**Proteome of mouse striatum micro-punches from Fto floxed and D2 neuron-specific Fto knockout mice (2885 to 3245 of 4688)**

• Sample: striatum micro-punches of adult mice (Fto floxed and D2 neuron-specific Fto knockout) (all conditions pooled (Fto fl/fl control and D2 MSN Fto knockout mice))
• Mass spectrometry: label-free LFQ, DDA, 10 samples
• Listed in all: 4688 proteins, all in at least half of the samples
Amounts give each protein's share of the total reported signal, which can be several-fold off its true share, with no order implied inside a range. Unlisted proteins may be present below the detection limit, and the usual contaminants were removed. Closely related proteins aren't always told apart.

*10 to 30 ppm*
• Abcb1a/Abcb1b
• Ace
• Acot11
• Adam10
• Aftph
• Ago1
• Akap10
• Amdhd2
• Anapc1
• Ank2
• Ankrd34a
• Anpep
• Ap3m1
• Apba2
• Apbb1
• Arfgap3
• Arfgef1
• Arhgap23
• Arhgef11
• Ark2n
• Arln
• Arpc1b
• Atp13a1
• Atp2c1
• Atxn1
• B2m
• Babam2
• Bag1
• Bcs1l
• Brk1
• Ca1
• Ca14
• Ca4
• Carm1
• Ccdc136
• Ccdc22
• Ccdc85c
• Ccz1
• Cdc42se2
• Cdh10
• Cdk5rap3
• Cdkn1b
• Cdkn2aip
• Chga
• Chkb
• Chm
• Chmp2b
• Chmp7
• Clic6
• Clip3
• Clvs2
• Cnnm2
• Cnpy3
• Cnr1
• Coa3
• Commd1
• Commd9
• Coq5
• Cox7b
• Cpd
• Cpne7
• Cpt1a
• Crbn
• Creld1
• Csk
• Csnk1g3
• Ctps1
• Cyp2d22
• D17h6s53e
• Dagla
• Dazap1
• Dcaf7
• Dcc
• Dek
• Dgke
• Dgkq
• Dip2a
• Dmd
• Dmxl1
• Dock7
• Dpy30
• Drg2
• Dsg4
• Edf1
• Eef1e1
• Eefsec
• Efl1
• Eif2b4
• Elavl2
• Emb
• Emc2
• Endog
• Entpd3
• Epb41
• Erlin1
• Ermp1
• Esyt2
• Fam120c
• Fam234b
• Fam241b
• Fam98a
• Fbxo22
• Fbxo7
• Fga
• Fgg
• Fhit
• Flad1
• Flii
• Fmr1
• Fn3k
• Folh1
• Fundc2
• Fxn
• Fyn
• Gabrb2
• Gdpgp1
• Gfpt1
• Ghitm
• Glg1
• Glyr1
• Gmpr2
• Golga7
• GOLGA7B
• Golgb1
• Gpr88
• Grm1
• Gstm7
• H1f10
• Heatr5b
• Hexa
• Hid1
• Hmbs
• Hmgcs2
• Hmgn3
• Hscb
• Hsd17b11
• Igbp1
• Iqcb1
• Itgb1
• Katnal1
• Kcna4
• Kif5a
• Kifbp
• Kpna6
• Lamp2
• Lcp1
• Lgals1
• Lhpp
• Lpcat4
• Lrp1b
• Lrrc8a
• Lrrc8b
• Lsm14b
• Lsm2
• Lsm8
• Luzp1
• Lypla1
• Lysmd1
• Lyst
• Lzic
• Lzts1
• Map1lc3b
• Map4k3
• Map7
• Map9
• Mark4
• Mcrip1
• Mdga2
• Mef2d
• Mia3
• Micu1
• Mindy2
• Mlc1
• Mlst8
• Mlycd
• Mms19
• Mrpl15
• Mrpl16
• Mrpl41
• Mrps10
• Mrps23
• Mrps26
• Mrps30
• Mrps35
• Mrps7
• Msrb2
• Mta2
• Mtap
• Mtmr2
• Mtmr7
• Mydgf
• Myl4
• Mzt2
• Naa10/Naa11
• Naga
• Nans
• Ndufaf3
• Nenf
• Ngly1
• Nipsnap3b
• Nme3
• Nova1
• Nploc4
• Nqo1
• Nras
• Nrxn2
• Nt5c
• Nt5c2
• Ntrk2
• Nubpl
• Nudcd2
• Nudt11/Nudt10
• Nup214
• Nup35
• Nup62
• Nup98
• Osbpl10
• Osbpl6
• Osbpl9
• Otud7b
• Oxsm
• Palmd
• Pam16
• Pank4
• Paox
• Papss2
• Pbdc1
• Pcbd1
• Pcbp3
• Pcdh7
• Pcsk2
• Pfkfb2
• Phka1
• Pin4
• Pip5k1a
• Pllp
• Plrg1
• Plxnc1
• Ppat
• Ppp1r14a
• Prelid3a
• Prex1
• Prkab2
• Prmt8
• Psmg1
• Ptbp1
• Ptgr3
• Ptprf
• Ptprt
• Pygl
• Qrsl1
• Rab4b
• Rabif
• Radil
• Ralbp1
• Rbbp7
• Rbm17
• Rbm3
• Rcan1
• Rcc1
• Rftn2
• Rgs8
• Rims2
• Rnps1
• Robo1
• Rp2
• Rpl38
• Rsf1
• Rtkn
• Sap18
• Sbds
• Sec23ip
• Selenos
• Sema4a
• Sema4d
• Sf3a2
• Sf3b4
• Sf3b5
• Sgpl1
• Sh2b1
• Shc3
• Shisa9
• Sipa1l3
• Slc22a23
• Slc24a4
• Slc25a10
• Slc27a4
• Slc5a7
• Slc7a11
• Slc9a7
• Sms
• Smu1
• Snap23
• Snx16
• Snx7
• Sos1
• Spire1
• Spryd4
• Stam2
• Stat1
• Stim2
• Stk38l
• Stmn3
• Stx4
• Stxbp3
• Supt16h
• Taok2
• Tbc1d17
• Tbc1d9b
• Tbcc
• Tbk1
• Tbl1x
• Tenm2
• Tha1
• Thtpa
• Tmem132b
• Tnpo3
• Tns1
• Tomm5
• Tpd52l1
• Tpm2
• Traf3
• Trappc10
• Trappc11
• Trappc4
• Trappc6b
• Trnt1
• Trp53i11
• Tsc22d3
• Ttc19
• Ttc39c
• Ttc9b
• Ttll12
• Tubgcp2
• Txndc12
• Ubqln4
• Ubxn2b
• Ubxn4
• Umps
• Uqcc1
• Usp11
• Usp31
• Usp8
• Vps18
• Vps28
• Vps36
• Vps37c
• Vps4b
• Wars2
• Wdr11
• Ybx1
• Yif1b
• Ythdf1
• Ythdf2
• Zbtb8os
• Zfyve1
• Znf638
• Znfx1
• Zranb2
• Zwint
• Zzef1